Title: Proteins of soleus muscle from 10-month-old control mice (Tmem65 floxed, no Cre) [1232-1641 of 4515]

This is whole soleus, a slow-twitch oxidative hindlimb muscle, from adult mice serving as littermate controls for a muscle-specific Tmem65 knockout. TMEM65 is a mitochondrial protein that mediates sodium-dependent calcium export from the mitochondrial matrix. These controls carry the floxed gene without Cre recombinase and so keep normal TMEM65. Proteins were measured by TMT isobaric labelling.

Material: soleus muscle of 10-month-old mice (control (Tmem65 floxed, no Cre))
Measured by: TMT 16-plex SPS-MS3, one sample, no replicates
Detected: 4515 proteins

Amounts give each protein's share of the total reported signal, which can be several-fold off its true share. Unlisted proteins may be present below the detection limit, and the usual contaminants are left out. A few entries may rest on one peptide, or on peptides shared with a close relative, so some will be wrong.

1232. Low molecular weight phosphotyrosine protein phosphatase (Acp1)	110 ppm
1233. TAR DNA-binding protein 43 (Tardbp)	110 ppm
1234. Starch-binding domain-containing protein 1 (Stbd1)	110 ppm
1235. ATPase MORC2A (Morc2a)	110 ppm
1236. Endothelial differentiation-related factor 1 (Edf1)	110 ppm
1237. Aquaporin-1 (Aqp1)	110 ppm
1238. Very-long-chain (3R)-3-hydroxyacyl-CoA dehydratase 1 (Hacd1)	110 ppm
1239. Ubiquitin-associated protein 2-like (Ubap2l)	110 ppm
1240. Annexin A3 (Anxa3)	110 ppm
1241. Protein GREB1 (Greb1)	110 ppm
1242. Mitogen-activated protein kinase 1 (Mapk1)	110 ppm
1243. Small ribosomal subunit protein mS39 (Ptcd3)	110 ppm
1244. Cytoplasmic dynein 2 heavy chain 1 (Dync2h1)	110 ppm
1245. Macrophage migration inhibitory factor (Mif)	100 ppm
1246. Protein S100-A13 (S100a13)	100 ppm
1247. Synaptophysin-like protein 1 (Sypl1)	100 ppm
1248. CXXC motif containing zinc binding protein (Czib)	100 ppm
1249. Transcription factor BTF3 (Btf3)	100 ppm
1250. Tumor protein D54 (Tpd52l2)	100 ppm
1251. Cystatin-B (Cstb)	100 ppm
1252. Glutaredoxin-1 (Glrx)	100 ppm
1253. Methylthioribose-1-phosphate isomerase (Mri1)	100 ppm
1254. Ubiquitin carboxyl-terminal hydrolase 26 (Usp26)	100 ppm
1255. V-type proton ATPase subunit B, brain isoform (Atp6v1b2)	100 ppm
1256. Protein ERGIC-53 (Lman1)	100 ppm
1257. Dual specificity protein phosphatase 3 (Dusp3)	100 ppm
1258. Tenascin (Tnc)	100 ppm
1259. ATPase GET3 (Get3)	100 ppm
1260. 3'(2'),5'-bisphosphate nucleotidase 1 (Bpnt1)	100 ppm
1261. Ferritin heavy chain (Fth1)	100 ppm
1262. Pre-mRNA-processing-splicing factor 8 (Prpf8)	100 ppm
1263. Trimeric intracellular cation channel type B (Tmem38b)	100 ppm
1264. ELAV-like protein 1 (Elavl1)	100 ppm
1265. Coronin-1C (Coro1c)	100 ppm
1266. NADP-dependent malic enzyme (Me1)	100 ppm
1267. Transmembrane protein 43 (Tmem43)	100 ppm
1268. GMP synthase [glutamine-hydrolyzing] (Gmps)	100 ppm
1269. Leucine-rich repeat-containing protein 39 (Lrrc39)	100 ppm
1270. von Willebrand factor (Vwf)	100 ppm
1271. High mobility group nucleosome-binding domain-containing protein 5 (Hmgn5)	100 ppm
1272. Ras GTPase-activating protein-binding protein 1 (G3bp1)	100 ppm
1273. Lysosome-associated membrane glycoprotein 1 (Lamp1)	100 ppm
1274. Target of Myb1 membrane trafficking protein (Tom1)	100 ppm
1275. Copper homeostasis protein cutC homolog (Cutc)	100 ppm
1276. A-kinase anchor protein 12 (Akap12)	100 ppm
1277. Iron-sulfur cluster assembly factor IBA57, mitochondrial (Iba57)	100 ppm
1278. Prosaposin (Psap)	100 ppm
1279. 7SK snRNA methylphosphate capping enzyme (Mepce)	100 ppm
1280. Bifunctional 3'-5' exonuclease/ATP-dependent helicase WRN (Wrn)	100 ppm
1281. Charged multivesicular body protein 4b (Chmp4b)	100 ppm
1282. Formin-like protein 2 (Fmnl2)	100 ppm
1283. Monoglyceride lipase (Mgll)	100 ppm
1284. Unconventional myosin-Ig (Myo1g)	100 ppm
1285. cGMP-dependent protein kinase 1 (Prkg1)	100 ppm
1286. Phenylalanine--tRNA ligase beta subunit (Farsb)	100 ppm
1287. ATP-dependent RNA helicase DDX19A (Ddx19a)	100 ppm
1288. Electron transfer flavoprotein regulatory factor 1 (Etfrf1)	99 ppm
1289. ATP-binding cassette sub-family D member 3 (Abcd3)	99 ppm
1290. ADP-ribosylation factor-like protein 8B (Arl8b)	99 ppm
1291. Mitochondrial import inner membrane translocase subunit TIM50 (Timm50)	99 ppm
1292. NADH-cytochrome b5 reductase 1 (Cyb5r1)	99 ppm
1293. Small ribosomal subunit protein uS7 (Rps5)	99 ppm
1294. Eukaryotic translation initiation factor 5B (Eif5b)	99 ppm
1295. Eukaryotic translation initiation factor 2 subunit 2 (Eif2s2)	99 ppm
1296. Polyribonucleotide nucleotidyltransferase 1, mitochondrial (Pnpt1)	98 ppm
1297. Complement factor I (Cfi)	98 ppm
1298. Sorbin and SH3 domain-containing protein 2 (Sorbs2)	98 ppm
1299. Eukaryotic initiation factor 4A-I (Eif4a1)	98 ppm
1300. H/ACA ribonucleoprotein complex non-core subunit NAF1 (Naf1)	98 ppm
1301. Poly [ADP-ribose] polymerase 1 (Parp1)	98 ppm
1302. Protein kinase C theta type (Prkcq)	98 ppm
1303. Large ribosomal subunit protein uL29 (Rpl35)	98 ppm
1304. Phosphatidylinositol 4,5-bisphosphate 3-kinase catalytic subunit beta isoform (Pik3cb)	98 ppm
1305. Cysteine desulfurase (Nfs1)	98 ppm
1306. Heterogeneous nuclear ribonucleoprotein D-like (Hnrnpdl)	98 ppm
1307. Serine/threonine-protein phosphatase CPPED1 (Cpped1)	98 ppm
1308. Vacuolar protein sorting-associated protein 26B (Vps26b)	97 ppm
1309. Histidine-rich glycoprotein (Hrg)	97 ppm
1310. NADH dehydrogenase [ubiquinone] 1 beta subcomplex subunit 1 (Ndufb1)	97 ppm
1311. Tripartite motif-containing protein 54 (Trim54)	97 ppm
1312. Integrin alpha-6 (Itga6)	97 ppm
1313. Clathrin interactor 1 (Clint1)	96 ppm
1314. Mediator of RNA polymerase II transcription subunit 13 (Med13)	96 ppm
1315. Signal recognition particle subunit SRP54 (Srp54)	96 ppm
1316. OCIA domain-containing protein 1 (Ociad1)	96 ppm
1317. Echinoderm microtubule-associated protein-like 2 (Eml2)	96 ppm
1318. Friend virus susceptibility protein 1 (Fv1)	96 ppm
1319. Cullin-1 (Cul1)	96 ppm
1320. Glutathione S-transferase Mu 7 (Gstm7)	95 ppm
1321. FAD-linked sulfhydryl oxidase ALR (Gfer)	95 ppm
1322. Y-box-binding protein 1 (Ybx1)	95 ppm
1323. U6 snRNA-associated Sm-like protein LSm7 (Lsm7)	95 ppm
1324. Eukaryotic translation initiation factor 3 subunit D (Eif3d)	95 ppm
1325. NADPH--cytochrome P450 reductase (Por)	95 ppm
1326. Neurofibromin (Nf1)	95 ppm
1327. Dual specificity mitogen-activated protein kinase kinase 4 (Map2k4)	95 ppm
1328. SAP domain-containing ribonucleoprotein (Sarnp)	95 ppm
1329. Large ribosomal subunit protein eL22 (Rpl22)	95 ppm
1330. Tight junction protein 1 (Tjp1)	94 ppm
1331. Rab-like protein 3 (Rabl3)	94 ppm
1332. Eukaryotic translation initiation factor 4E (Eif4e)	94 ppm
1333. Thyroid hormone receptor-associated protein 3 (Thrap3)	94 ppm
1334. Protein sidekick-2 (Sdk2)	94 ppm
1335. Calcium/calmodulin-dependent protein kinase type II subunit gamma (Camk2g)	94 ppm
1336. Serine/arginine-rich splicing factor 7 (Srsf7)	94 ppm
1337. 1,5-anhydro-D-fructose reductase (Akr1e2)	94 ppm
1338. Zinc finger protein 804A (Znf804a)	94 ppm
1339. 3-ketoacyl-CoA thiolase A, peroxisomal (Acaa1a)	94 ppm
1340. 6-phosphofructo-2-kinase/fructose-2,6-bisphosphatase 1 (Pfkfb1)	94 ppm
1341. 26S proteasome non-ATPase regulatory subunit 5 (Psmd5)	93 ppm
1342. Kinesin-like protein KIF26A (Kif26a)	93 ppm
1343. Ectonucleoside triphosphate diphosphohydrolase 1 (Entpd1)	93 ppm
1344. TIP41-like protein (Tiprl)	93 ppm
1345. Actin-related protein 2/3 complex subunit 4 (Arpc4)	92 ppm
1346. Importin subunit alpha-5 (Kpna1)	92 ppm
1347. Chromobox protein homolog 1 (Cbx1)	92 ppm
1348. E3 ubiquitin-protein ligase ARIH1 (Arih1)	92 ppm
1349. Breast cancer metastasis-suppressor 1 homolog (Brms1)	92 ppm
1350. Sodium channel protein type 4 subunit alpha (Scn4a)	92 ppm
1351. MICOS complex subunit Mic26 (Apoo)	92 ppm
1352. Alanyl-tRNA editing protein Aarsd1 (Aarsd1)	92 ppm
1353. Cytoplasmic aconitate hydratase (Aco1)	92 ppm
1354. Homeobox protein Hox-D8 (Hoxd8)	92 ppm
1355. Myosin regulatory light chain 10 (Myl10)	92 ppm
1356. Serine protease 56 (Prss56)	91 ppm
1357. Acylphosphatase-1 (Acyp1)	91 ppm
1358. Insulin-induced gene 2 protein (Insig2)	91 ppm
1359. Perilipin-3 (Plin3)	91 ppm
1360. Ubiquitin-conjugating enzyme E2 G1 (Ube2g1)	91 ppm
1361. Tubulin-specific chaperone A (Tbca)	91 ppm
1362. Endoplasmic reticulum junction formation protein lunapark (Lnpk)	91 ppm
1363. Hydroxymethylglutaryl-CoA lyase, mitochondrial (Hmgcl)	91 ppm
1364. SUN domain-containing protein 2 (Sun2)	91 ppm
1365. Structural maintenance of chromosomes protein 1A (Smc1a)	90 ppm
1366. Optineurin (Optn)	90 ppm
1367. Glutathione peroxidase 1 (Gpx1)	90 ppm
1368. 2-oxoisovalerate dehydrogenase subunit alpha, mitochondrial (Bckdha)	90 ppm
1369. Sacsin (Sacs)	89 ppm
1370. ADAMTS-like protein 4 (Adamtsl4)	89 ppm
1371. Cleavage and polyadenylation specificity factor subunit 2 (Cpsf2)	89 ppm
1372. Smoothelin-like protein 2 (Smtnl2)	89 ppm
1373. Acyl-coenzyme A thioesterase 2, mitochondrial (Acot2)	89 ppm
1374. Extended synaptotagmin-1 (Esyt1)	89 ppm
1375. Ig kappa chain V-II region 26-10 (P01631)	89 ppm
1376. Pre-mRNA-processing factor 19 (Prpf19)	89 ppm
1377. Aminoacylase-1 (Acy1)	89 ppm
1378. Interleukin enhancer-binding factor 3 (Ilf3)	89 ppm
1379. Thioredoxin, mitochondrial (Txn2)	89 ppm
1380. Nardilysin (Nrdc)	89 ppm
1381. Phosphoethanolamine/phosphocholine phosphatase (Phospho1)	89 ppm
1382. Collagen alpha-1(XVIII) chain (Col18a1)	89 ppm
1383. Serine/threonine-protein phosphatase 6 regulatory subunit 3 (Ppp6r3)	89 ppm
1384. Plexin-A4 (Plxna4)	88 ppm
1385. Sorting nexin-25 (Snx25)	88 ppm
1386. Small ribosomal subunit protein uS11 (Rps14)	88 ppm
1387. ATP-dependent clpX-like chaperone, mitochondrial (Clpx)	88 ppm
1388. Neutral cholesterol ester hydrolase 1 (Nceh1)	88 ppm
1389. Ras-related protein Rab-8A (Rab8a)	87 ppm
1390. A-kinase anchor protein 1, mitochondrial (Akap1)	87 ppm
1391. Small ribosomal subunit protein eS17 (Rps17)	87 ppm
1392. Ras-related protein Rab-12 (Rab12)	87 ppm
1393. Cytoskeleton-associated protein 5 (Ckap5)	87 ppm
1394. Septin-4 (Septin4)	87 ppm
1395. Ubiquitin-protein ligase E3A (Ube3a)	87 ppm
1396. Ras-related protein Rab-2A (Rab2a)	87 ppm
1397. Eukaryotic initiation factor 4A-III (Eif4a3)	86 ppm
1398. Staphylococcal nuclease domain-containing protein 1 (Snd1)	86 ppm
1399. Elongin-C (Eloc)	86 ppm
1400. Haloacid dehalogenase-like hydrolase domain-containing protein 2 (Hdhd2)	86 ppm
1401. DNA polymerase zeta catalytic subunit (Rev3l)	86 ppm
1402. Signal recognition particle subunit SRP68 (Srp68)	86 ppm
1403. Proto-oncogene Mas (Mas1)	86 ppm
1404. Glucosidase 2 subunit beta (Prkcsh)	86 ppm
1405. SUMO-activating enzyme subunit 2 (Uba2)	86 ppm
1406. Ras-related protein Rab-21 (Rab21)	86 ppm
1407. Proteasomal ubiquitin receptor ADRM1 (Adrm1)	85 ppm
1408. Phenylalanine--tRNA ligase alpha subunit (Farsa)	85 ppm
1409. Magnesium-dependent phosphatase 1 (Mdp1)	85 ppm
1410. Cytochrome c oxidase subunit 7A2, mitochondrial (Cox7a2)	85 ppm
1411. Reticulon-3 (Rtn3)	85 ppm
1412. Cysteine and histidine-rich domain-containing protein 1 (Chordc1)	85 ppm
1413. Caveolin-3 (Cav3)	85 ppm
1414. cAMP-regulated phosphoprotein 19 (Arpp19)	85 ppm
1415. Stalled ribosome sensor GCN1 (Gcn1)	85 ppm
1416. Prefoldin subunit 3 (Vbp1)	85 ppm
1417. B-cell receptor-associated protein 29 (Bcap29)	85 ppm
1418. Zinc finger E-box-binding homeobox 2 (Zeb2)	85 ppm
1419. Actin-binding Rho-activating protein (Abra)	85 ppm
1420. U5 small nuclear ribonucleoprotein 200 kDa helicase (Snrnp200)	85 ppm
1421. AP-1 complex subunit gamma-1 (Ap1g1)	84 ppm
1422. Cell division cycle and apoptosis regulator protein 1 (Ccar1)	84 ppm
1423. Glutathione synthetase (Gss)	84 ppm
1424. Phosphatidylserine lipase ABHD16A (Abhd16a)	84 ppm
1425. Oligoribonuclease, mitochondrial (Rexo2)	84 ppm
1426. Protein PRRC2C (Prrc2c)	84 ppm
1427. NAD(P)H oxidoreductase RTN4IP1, mitochondrial (Rtn4ip1)	84 ppm
1428. Methanethiol oxidase (Selenbp1)	84 ppm
1429. ATP-dependent DNA helicase Q5 (Recql5)	84 ppm
1430. Small ribosomal subunit protein eS21 (Rps21)	84 ppm
1431. Importin-7 (Ipo7)	83 ppm
1432. Protein disulfide isomerase Creld1 (Creld1)	83 ppm
1433. Large ribosomal subunit protein mL38 (Mrpl38)	83 ppm
1434. Calcyclin-binding protein (Cacybp)	83 ppm
1435. G-protein coupled receptor 4 (Gpr4)	83 ppm
1436. Protein DOP1B (Dop1b)	83 ppm
1437. Stomatin-like protein 2, mitochondrial (Stoml2)	82 ppm
1438. Homer protein homolog 1 (Homer1)	82 ppm
1439. RNA-binding protein Raly (Raly)	82 ppm
1440. Collagen alpha-1(II) chain (Col2a1)	82 ppm
1441. Glycosylphosphatidylinositol-anchored high density lipoprotein-binding protein 1 (Gpihbp1)	82 ppm
1442. Allograft inflammatory factor 1 (Aif1)	82 ppm
1443. Serine/threonine-protein phosphatase 2A 56 kDa regulatory subunit alpha isoform (Ppp2r5a)	82 ppm
1444. Vacuolar protein sorting-associated protein 29 (Vps29)	82 ppm
1445. Cytochrome c oxidase assembly factor 7 (Coa7)	82 ppm
1446. Glutathione hydrolase 7 (Ggt7)	82 ppm
1447. Tumor susceptibility gene 101 protein (Tsg101)	82 ppm
1448. Nuclear pore complex protein Nup93 (Nup93)	82 ppm
1449. Large ribosomal subunit protein eL15 (Rpl15)	82 ppm
1450. Actin-binding LIM protein 3 (Ablim3)	81 ppm
1451. UMP-CMP kinase (Cmpk1)	81 ppm
1452. Neutral alpha-glucosidase AB (Ganab)	81 ppm
1453. Dynactin subunit 3 (Dctn3)	81 ppm
1454. Far upstream element-binding protein 2 (Khsrp)	81 ppm
1455. Centromere protein V (Cenpv)	81 ppm
1456. Transcriptional regulator protein Pur-beta (Purb)	81 ppm
1457. Cytochrome c oxidase copper chaperone (Cox17)	81 ppm
1458. Protein PALS2 (Pals2)	81 ppm
1459. Calcium/calmodulin-dependent protein kinase type II subunit delta (Camk2d)	80 ppm
1460. N-alpha-acetyltransferase 35, NatC auxiliary subunit (Naa35)	80 ppm
1461. NADH dehydrogenase [ubiquinone] 1 alpha subcomplex subunit 1 (Ndufa1)	80 ppm
1462. NLR family member X1 (Nlrx1)	80 ppm
1463. Histone H1.1 (H1-1)	80 ppm
1464. Mitochondrial import inner membrane translocase subunit Tim21 (Timm21)	80 ppm
1465. Small ribosomal subunit protein uS10m (Mrps10)	80 ppm
1466. Laminin subunit alpha-5 (Lama5)	80 ppm
1467. MAP7 domain-containing protein 1 (Map7d1)	80 ppm
1468. DNA repair nuclease/redox regulator APEX1 (Apex1)	79 ppm
1469. mRNA-capping enzyme (Rngtt)	79 ppm
1470. Tubulin polymerization-promoting protein (Tppp)	79 ppm
1471. Lysosome-associated membrane glycoprotein 2 (Lamp2)	79 ppm
1472. Tropomodulin-3 (Tmod3)	79 ppm
1473. Coronin-1B (Coro1b)	79 ppm
1474. Ubiquitin-fold modifier-conjugating enzyme 1 (Ufc1)	78 ppm
1475. Hepatocyte growth factor-regulated tyrosine kinase substrate (Hgs)	78 ppm
1476. Cyclin-dependent kinase 11B (Cdk11b)	78 ppm
1477. Malignant T-cell-amplified sequence 1 (Mcts1)	78 ppm
1478. Eukaryotic translation initiation factor 3 subunit G (Eif3g)	78 ppm
1479. Glycogen synthase kinase-3 beta (Gsk3b)	78 ppm
1480. AMP deaminase 3 (Ampd3)	78 ppm
1481. Sorting nexin-12 (Snx12)	78 ppm
1482. Clathrin light chain B (Cltb)	78 ppm
1483. Coiled-coil domain-containing protein 90B, mitochondrial (Ccdc90b)	78 ppm
1484. Threonine--tRNA ligase 2, cytoplasmic (Tars3)	78 ppm
1485. Probable ATP-dependent RNA helicase DDX6 (Ddx6)	78 ppm
1486. Leucine-rich repeat-containing protein 20 (Lrrc20)	77 ppm
1487. PC4 and SFRS1-interacting protein (Psip1)	77 ppm
1488. Calcium uptake protein 1, mitochondrial (Micu1)	77 ppm
1489. Glycine cleavage system H protein, mitochondrial (Gcsh)	77 ppm
1490. Vesicle-trafficking protein SEC22b (Sec22b)	77 ppm
1491. Mitochondrial potassium channel (Ccdc51)	77 ppm
1492. Ubiquitin carboxyl-terminal hydrolase 19 (Usp19)	77 ppm
1493. Small ribosomal subunit protein mS29 (Dap3)	77 ppm
1494. CMRF35-like molecule 3 (Cd300ld3)	77 ppm
1495. CD151 antigen (Cd151)	77 ppm
1496. Transmembrane protein 201 (Tmem201)	77 ppm
1497. Putative hydrolase DDAH2 (Ddah2)	76 ppm
1498. Protein FAM210A (Fam210a)	76 ppm
1499. Coatomer subunit beta (Copb1)	76 ppm
1500. NADH dehydrogenase [ubiquinone] 1 alpha subcomplex assembly factor 4 (Ndufaf4)	76 ppm
1501. Uncharacterized protein C19orf44 homolog (Q922C1)	76 ppm
1502. Keratocan (Kera)	76 ppm
1503. Vitronectin (Vtn)	76 ppm
1504. Glyoxylate reductase/hydroxypyruvate reductase (Grhpr)	76 ppm
1505. Alpha-soluble NSF attachment protein (Napa)	75 ppm
1506. Eukaryotic translation initiation factor 4 gamma 2 (Eif4g2)	75 ppm
1507. Probable fibrosin-1 (Fbrs)	75 ppm
1508. COX assembly mitochondrial protein 2 homolog (Cmc2)	75 ppm
1509. Prostamide/prostaglandin F synthase (Prxl2b)	75 ppm
1510. 14-3-3 protein theta (Ywhaq)	75 ppm
1511. Actin-related protein 2/3 complex subunit 3 (Arpc3)	75 ppm
1512. Inosine triphosphate pyrophosphatase (Itpa)	75 ppm
1513. Neurogenic locus notch homolog protein 3 (Notch3)	75 ppm
1514. RNA helicase Mov10l1 (Mov10l1)	75 ppm
1515. Phospholipase A and acyltransferase 3 (Plaat3)	75 ppm
1516. Ras-related protein Rab-35 (Rab35)	75 ppm
1517. Trans-1,2-dihydrobenzene-1,2-diol dehydrogenase (Dhdh)	75 ppm
1518. Transcription intermediary factor 1-beta (Trim28)	74 ppm
1519. Ephrin type-A receptor 3 (Epha3)	74 ppm
1520. Beta-2-syntrophin (Sntb2)	74 ppm
1521. Eukaryotic translation initiation factor 3 subunit F (Eif3f)	74 ppm
1522. Neural cell adhesion molecule 1 (Ncam1)	74 ppm
1523. AP-2 complex subunit alpha-2 (Ap2a2)	74 ppm
1524. Ubiquitin carboxyl-terminal hydrolase 48 (Usp48)	74 ppm
1525. Vacuolar protein sorting-associated protein 26A (Vps26a)	74 ppm
1526. Ewing's tumor-associated antigen 1 homolog (Etaa1)	74 ppm
1527. Perilipin-5 (Plin5)	74 ppm
1528. Peptidyl-prolyl cis-trans isomerase FKBP4 (Fkbp4)	74 ppm
1529. Mediator of RNA polymerase II transcription subunit 22 (Med22)	74 ppm
1530. Protein transport protein Sec61 subunit beta (Sec61b)	73 ppm
1531. Zinc finger CCCH domain-containing protein 15 (Zc3h15)	73 ppm
1532. Nesprin-1 (Syne1)	73 ppm
1533. Uncharacterized protein KIAA1671 (Kiaa1671)	73 ppm
1534. Prolyl-tRNA synthetase associated domain-containing protein 1 (Prorsd1)	73 ppm
1535. Voltage-gated delayed rectifier potassium channel KCNH1 (Kcnh1)	73 ppm
1536. Glutaryl-CoA dehydrogenase, mitochondrial (Gcdh)	73 ppm
1537. Collagen alpha-1(XV) chain (Col15a1)	73 ppm
1538. Opioid growth factor receptor (Ogfr)	73 ppm
1539. Carboxylesterase 1D (Ces1d)	73 ppm
1540. Rho guanine nucleotide exchange factor 16 (Arhgef16)	72 ppm
1541. UDP-N-acetylglucosamine--peptide N-acetylglucosaminyltransferase 110 kDa subunit (Ogt)	72 ppm
1542. Small ribosomal subunit protein mS35 (Mrps35)	72 ppm
1543. EGF-containing fibulin-like extracellular matrix protein 1 (Efemp1)	72 ppm
1544. 1-acyl-sn-glycerol-3-phosphate acyltransferase alpha (Agpat1)	72 ppm
1545. N-acetylneuraminate-9-phosphate synthase (Nans)	72 ppm
1546. Scaffold attachment factor B1 (Safb)	72 ppm
1547. Mitofusin-1 (Mfn1)	72 ppm
1548. Small nuclear ribonucleoprotein G (Snrpg)	72 ppm
1549. Sorting nexin-5 (Snx5)	72 ppm
1550. F-box only protein 40 (Fbxo40)	71 ppm
1551. Potassium voltage-gated channel subfamily KQT member 3 (Kcnq3)	71 ppm
1552. Ras-related protein R-Ras2 (Rras2)	71 ppm
1553. Twinfilin-2 (Twf2)	71 ppm
1554. 5'-AMP-activated protein kinase catalytic subunit alpha-2 (Prkaa2)	71 ppm
1555. Tubulin-folding cofactor B (Tbcb)	71 ppm
1556. Myotubularin (Mtm1)	71 ppm
1557. eIF5-mimic protein 2 (Bzw1)	71 ppm
1558. Calreticulin-3 (Calr3)	71 ppm
1559. ATP synthase F(0) complex subunit f, mitochondrial (Atp5mf)	71 ppm
1560. Transmembrane protein 11, mitochondrial (Tmem11)	70 ppm
1561. Sorcin (Sri)	70 ppm
1562. Integrin alpha-1 (Itga1)	70 ppm
1563. [Pyruvate dehydrogenase (acetyl-transferring)] kinase isozyme 1, mitochondrial (Pdk1)	70 ppm
1564. Large ribosomal subunit protein bL28m (Mrpl28)	70 ppm
1565. Actin-related protein 2/3 complex subunit 1A (Arpc1a)	70 ppm
1566. BOS complex subunit NOMO1 (Nomo1)	70 ppm
1567. Alpha-2-antiplasmin (Serpinf2)	70 ppm
1568. Serrate RNA effector molecule homolog (Srrt)	70 ppm
1569. NHL repeat-containing protein 2 (Nhlrc2)	70 ppm
1570. Mitochondrial transcription rescue factor 1 (Mtres1)	70 ppm
1571. Mitochondrial import inner membrane translocase subunit TIM16 (Pam16)	70 ppm
1572. Leucine-rich repeat transmembrane neuronal protein 2 (Lrrtm2)	70 ppm
1573. LYR motif-containing protein 4 (Lyrm4)	70 ppm
1574. Purine nucleoside phosphorylase (Pnp)	70 ppm
1575. Eukaryotic translation initiation factor 4 gamma 3 (Eif4g3)	70 ppm
1576. Zinc finger RNA-binding protein (Zfr)	70 ppm
1577. Prostaglandin E synthase 3 (Ptges3)	69 ppm
1578. Aldehyde dehydrogenase family 3 member A2 (Aldh3a2)	69 ppm
1579. Aldehyde dehydrogenase 1A1 (Aldh1a1)	69 ppm
1580. Murinoglobulin-1 (Mug1)	69 ppm
1581. Small ribosomal subunit protein uS8 (Rps15a)	69 ppm
1582. Golgin subfamily A member 4 (Golga4)	69 ppm
1583. Signal transducer and activator of transcription 5B (Stat5b)	69 ppm
1584. Dynein axonemal heavy chain 2 (Dnah2)	69 ppm
1585. Phosphorylase b kinase gamma catalytic chain, skeletal muscle/heart isoform (Phkg1)	68 ppm
1586. NAD-dependent protein deacetylase sirtuin-2 (Sirt2)	68 ppm
1587. Maestro heat-like repeat-containing protein family member 2A (Mroh2a)	68 ppm
1588. 2-aminomuconic semialdehyde dehydrogenase (Aldh8a1)	68 ppm
1589. Protein phosphatase 1 regulatory subunit 12A (Ppp1r12a)	67 ppm
1590. Small COPII coat GTPase SAR1A (Sar1a)	67 ppm
1591. 4'-phosphopantetheine phosphatase (Pank4)	67 ppm
1592. DCC-interacting protein 13-alpha (Appl1)	67 ppm
1593. TOM1-like protein 2 (Tom1l2)	67 ppm
1594. Synaptophysin-like protein 2 (Sypl2)	67 ppm
1595. Syntaxin-12 (Stx12)	67 ppm
1596. Barrier-to-autointegration factor (Banf1)	67 ppm
1597. Unconventional myosin-XV (Myo15a)	67 ppm
1598. Hsp90 co-chaperone Cdc37 (Cdc37)	67 ppm
1599. COP9 signalosome complex subunit 6 (Cops6)	67 ppm
1600. Arf-GAP domain and FG repeat-containing protein 1 (Agfg1)	67 ppm
1601. Activator of 90 kDa heat shock protein ATPase homolog 1 (Ahsa1)	67 ppm
1602. DnaJ homolog subfamily C member 8 (Dnajc8)	67 ppm
1603. Proteasome subunit beta type-3 (Psmb3)	66 ppm
1604. Calpain small subunit 1 (Capns1)	66 ppm
1605. Cullin-4A (Cul4a)	66 ppm
1606. Protein S100-A1 (S100a1)	66 ppm
1607. Small nuclear ribonucleoprotein Sm D2 (Snrpd2)	66 ppm
1608. Hydroxyacid-oxoacid transhydrogenase, mitochondrial (Adhfe1)	66 ppm
1609. Serum paraoxonase/arylesterase 1 (Pon1)	66 ppm
1610. Large ribosomal subunit protein mL52 (Mrpl52)	66 ppm
1611. Trafficking kinesin-binding protein 1 (Trak1)	66 ppm
1612. Toll-interacting protein (Tollip)	66 ppm
1613. Small ribosomal subunit protein uS9m (Mrps9)	65 ppm
1614. Small ribosomal subunit protein uS5m (Mrps5)	65 ppm
1615. Group XIIA secretory phospholipase A2 (Pla2g12a)	65 ppm
1616. ER degradation-enhancing alpha-mannosidase-like protein 3 (Edem3)	65 ppm
1617. Acyl-CoA dehydrogenase family member 11 (Acad11)	65 ppm
1618. Probable leucine--tRNA ligase, mitochondrial (Lars2)	65 ppm
1619. 2',3'-cyclic-nucleotide 3'-phosphodiesterase (Cnp)	65 ppm
1620. Proteolipid protein 2 (Plp2)	65 ppm
1621. Prenylcysteine oxidase 1 (Pcyox1)	65 ppm
1622. Cerebral dopamine neurotrophic factor (Cdnf)	65 ppm
1623. Vesicle-fusing ATPase (Nsf)	65 ppm
1624. TPR and ankyrin repeat-containing protein 1 (Trank1)	65 ppm
1625. Nucleoside diphosphate kinase A (Nme1)	65 ppm
1626. V-type proton ATPase subunit C 1 (Atp6v1c1)	65 ppm
1627. Proteasome subunit beta type-6 (Psmb6)	65 ppm
1628. Protein ELYS (Ahctf1)	64 ppm
1629. Collagen alpha-1(XI) chain (Col11a1)	64 ppm
1630. Serine/threonine-protein phosphatase PGAM5, mitochondrial (Pgam5)	64 ppm
1631. Na(+)/H(+) exchange regulatory cofactor NHE-RF2 (Nherf2)	64 ppm
1632. Kynurenine--oxoglutarate transaminase 1 (Kyat1)	64 ppm
1633. Phosphatidylglycerophosphatase and protein-tyrosine phosphatase 1 (Ptpmt1)	64 ppm
1634. Spliceosome RNA helicase Ddx39b (Ddx39b)	64 ppm
1635. Nuclear exosome regulator NRDE2 (Nrde2)	64 ppm
1636. Protein S100-A11 (S100a11)	64 ppm
1637. ADP-ribosylhydrolase ARH1 (Adprh)	64 ppm
1638. Heme-binding protein 1 (Hebp1)	64 ppm
1639. CDGSH iron-sulfur domain-containing protein 2 (Cisd2)	63 ppm
1640. NADH dehydrogenase [ubiquinone] 1 alpha subcomplex assembly factor 2 (Ndufaf2)	63 ppm
1641. Catenin alpha-1 (Ctnna1)	63 ppm